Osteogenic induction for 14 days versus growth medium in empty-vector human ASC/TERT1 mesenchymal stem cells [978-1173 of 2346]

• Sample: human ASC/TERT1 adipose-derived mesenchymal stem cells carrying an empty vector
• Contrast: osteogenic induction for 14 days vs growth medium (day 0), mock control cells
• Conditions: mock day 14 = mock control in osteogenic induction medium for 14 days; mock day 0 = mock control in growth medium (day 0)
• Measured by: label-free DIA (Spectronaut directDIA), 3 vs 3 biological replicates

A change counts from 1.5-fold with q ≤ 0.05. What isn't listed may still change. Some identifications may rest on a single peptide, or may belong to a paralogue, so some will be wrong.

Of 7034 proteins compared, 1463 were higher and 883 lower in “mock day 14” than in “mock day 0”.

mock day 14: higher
SLC38A9: 2.8x, 3/3 agree; TMTC4: 2.8x, 3/3 agree; CCPG1: 2.8x, 3/3 agree; SPATA31D1: 2.8x, 3/3 agree; PRAF2: 2.8x, 3/3 agree; TRAPPC5: 2.8x, 3/3 agree; SERPINB9: 2.8x, 3/3 agree; ALDH4A1: 2.8x, 3/3 agree; B4GALT4: 2.7x, 3/3 agree; BRD1: 2.7x, 3/3 agree; TLR9: 2.7x, 3/3 agree; NNT: 2.7x, 3/3 agree; SYNE3: 2.7x, 3/3 agree; DSTN: 2.7x, 3/3 agree; RNF5: 2.7x, 3/3 agree; AKTIP: 2.7x, 3/3 agree; EFEMP2: 2.7x, 3/3 agree; VCAN: 2.7x, 3/3 agree; SERPINH1: 2.7x, 3/3 agree; PDLIM1: 2.7x, 3/3 agree; DAZ2/DAZ4/DAZL/…: 2.7x, 3/3 agree; COA5: 2.7x, 3/3 agree.
TMX1: 2.7x, 3/3 agree; ARSA: 2.7x, 3/3 agree; FAIM: 2.7x, 3/3 agree; CAMLG: 2.7x, 3/3 agree; RAP2A: 2.7x, 3/3 agree; KANK1: 2.7x, 3/3 agree; TBC1D2: 2.7x, 3/3 agree; DNAJC25: 2.7x, 3/3 agree; PDLIM5: 2.7x, 3/3 agree; TMEM192: 2.7x, 3/3 agree; ATP8B1: 2.7x, 3/3 agree; MARCHF9: 2.7x, 3/3 agree; EI24: 2.7x, 3/3 agree; TXNL1: 2.7x, 3/3 agree; NT5C2: 2.7x, 3/3 agree; TECR: 2.7x, 3/3 agree; NAGLU: 2.7x, 3/3 agree; MMP24OS: 2.7x, 3/3 agree; FILIP1: 2.7x, 3/3 agree; SNCA: 2.7x, 3/3 agree; TUSC3: 2.6x, 3/3 agree; TCEA2: 2.6x, 3/3 agree.
PIGO: 2.6x, 3/3 agree; RAB23: 2.6x, 3/3 agree; TMEM237: 2.6x, 3/3 agree; RDH11: 2.6x, 3/3 agree; SCD: 2.6x, 3/3 agree; SLC25A13: 2.6x, 3/3 agree; AXL: 2.6x, 3/3 agree; MTHFD2: 2.6x, 3/3 agree; FARP1: 2.6x, 3/3 agree; SYNC: 2.6x, 3/3 agree; FUNDC2: 2.6x, 3/3 agree; FHL2: 2.6x, 3/3 agree; MCUB: 2.6x, 3/3 agree; SYNE1: 2.6x, 3/3 agree; COL2A1: 2.6x, 3/3 agree; AMACR: 2.6x, 3/3 agree; ARLN: 2.6x, 3/3 agree; RAB29: 2.6x, 3/3 agree; S1PR2: 2.6x, 3/3 agree; EOGT: 2.6x, 3/3 agree; BCAP31: 2.6x, 3/3 agree; NFIA: 2.6x, 3/3 agree.
EFEMP1: 2.6x, 3/3 agree; RTN4: 2.6x, 3/3 agree; GTPBP2: 2.6x, 3/3 agree; SLC38A2: 2.6x, 3/3 agree; PTP4A1: 2.6x, 3/3 agree; SLC1A4: 2.6x, 3/3 agree; FAM3C: 2.6x, 3/3 agree; CLPTM1L: 2.5x, 3/3 agree; HMGN4: 2.5x, 3/3 agree; ABHD5: 2.5x, 3/3 agree; TMX3: 2.5x, 3/3 agree; CYBRD1: 2.5x, 3/3 agree; GSTK1: 2.5x, 3/3 agree; AGPAT2: 2.5x, 3/3 agree; TJP2: 2.5x, 3/3 agree; COX4I1: 2.5x, 3/3 agree; NLRX1: 2.5x, 3/3 agree; EGFR: 2.5x, 3/3 agree; LOX: 2.5x, 3/3 agree; RNF185: 2.5x, 3/3 agree; TAP2: 2.5x, 3/3 agree; SLC25A12: 2.5x, 3/3 agree.
SCAP: 2.5x, 3/3 agree; HIP1: 2.5x, 3/3 agree; MTR: 2.5x, 3/3 agree; OGDH: 2.5x, 3/3 agree; FSTL1: 2.5x, 3/3 agree; CFH: 2.5x, 3/3 agree; RETREG2: 2.5x, 3/3 agree; MINDY2: 2.5x, 3/3 agree; FLNA: 2.5x, 3/3 agree; GNA13: 2.5x, 3/3 agree.

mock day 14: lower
GLO1: 1.8x, 3/3 agree; TRIP13: 1.8x, 3/3 agree; MCM7: 1.8x, 3/3 agree; PRICKLE2: 1.8x, 3/3 agree; BCL7C: 1.8x, 3/3 agree; CEMIP: 1.8x, 3/3 agree; PISD: 1.8x, 3/3 agree; KAT14: 1.8x, 2/2 agree; RFLNB: 1.8x, 3/3 agree; NRP1: 1.8x, 3/3 agree; PDCD5: 1.8x, 3/3 agree; NOSIP: 1.8x, 3/3 agree; PTPA: 1.8x, 3/3 agree; TMA7: 1.8x, 3/3 agree; LRP2: 1.8x, 3/3 agree; RERE: 1.8x, 3/3 agree; GCAT: 1.8x, 3/3 agree; LZTFL1: 1.8x, 3/3 agree; METTL14: 1.8x, 3/3 agree; CPNE2: 1.8x, 3/3 agree; DCXR: 1.8x, 3/3 agree; XRCC1: 1.8x, 3/3 agree.
MPI: 1.8x, 3/3 agree; NDUFAF1: 1.8x, 3/3 agree; RMND1: 1.8x, 3/3 agree; HSPE1: 1.8x, 3/3 agree; MRPL40: 1.8x, 3/3 agree; ZNF318: 1.8x, 3/3 agree; BCCIP: 1.8x, 3/3 agree; UTP4: 1.8x, 3/3 agree; TMEM70: 1.8x, 3/3 agree; NOP16: 1.8x, 3/3 agree; SLC2A1: 1.8x, 3/3 agree; QKI: 1.8x, 3/3 agree; TECPR1: 1.8x, 3/3 agree; DNAJB4: 1.8x, 3/3 agree; IL21: 1.8x, 3/3 agree; PARP1: 1.8x, 3/3 agree; RPAP1: 1.8x, 3/3 agree; SLC7A1: 1.8x, 3/3 agree; SDC4: 1.8x, 3/3 agree; IRF9: 1.8x, 3/3 agree; STARD7: 1.8x, 3/3 agree; MLLT1: 1.8x, 3/3 agree.
CHMP1B: 1.8x, 3/3 agree; IK: 1.8x, 3/3 agree; RASA2: 1.8x, 3/3 agree; PFAS: 1.8x, 3/3 agree; GTF2F2: 1.8x, 3/3 agree; NFKBIE: 1.8x, 3/3 agree; TTC39B: 1.8x, 3/3 agree; EXOSC9: 1.8x, 3/3 agree; TADA1: 1.8x, 3/3 agree; ZNF706: 1.8x, 3/3 agree; ZPR1: 1.8x, 3/3 agree; PHIP: 1.8x, 3/3 agree; MRPL24: 1.8x, 3/3 agree; ACY1: 1.8x, 3/3 agree; TFB1M: 1.8x, 3/3 agree; EGLN1: 1.8x, 3/3 agree; UFM1: 1.8x, 3/3 agree; CNBP: 1.8x, 3/3 agree; PRMT3: 1.8x, 3/3 agree; SUMO1: 1.8x, 3/3 agree; RAD21: 1.8x, 3/3 agree; GAPDH: 1.8x, 3/3 agree.
CARM1: 1.8x, 3/3 agree; FAM168A: 1.8x, 3/3 agree; DHX37: 1.8x, 3/3 agree; C11orf98: 1.8x, 3/3 agree; P4HA2: 1.8x, 3/3 agree; NUP153: 1.8x, 3/3 agree; WDR75: 1.8x, 3/3 agree; MAGED1: 1.8x, 3/3 agree; PLCG1: 1.8x, 3/3 agree; RRP12: 1.8x, 3/3 agree; EXOSC8: 1.8x, 3/3 agree; FEN1: 1.8x, 3/3 agree; DDX20: 1.8x, 3/3 agree; UTP14A: 1.8x, 3/3 agree; MCM3: 1.8x, 3/3 agree; LSM1: 1.8x, 3/3 agree; STIP1: 1.8x, 3/3 agree; MRPS23: 1.8x, 3/3 agree; CEP44: 1.8x, 3/3 agree; SRSF2: 1.8x, 3/3 agree; TBC1D8B: 1.7x, 3/3 agree; ZMYND8: 1.7x, 3/3 agree.
RPL36AL: 1.7x, 3/3 agree; FAR1: 1.7x, 3/3 agree; PRMT9: 1.7x, 3/3 agree; NUP35: 1.7x, 3/3 agree; SARM1: 1.7x, 3/3 agree; SETD2: 1.7x, 3/3 agree; AAMP: 1.7x, 3/3 agree; SENP1: 1.7x, 3/3 agree; SMYD3: 1.7x, 3/3 agree; BCKDHA: 1.7x, 3/3 agree.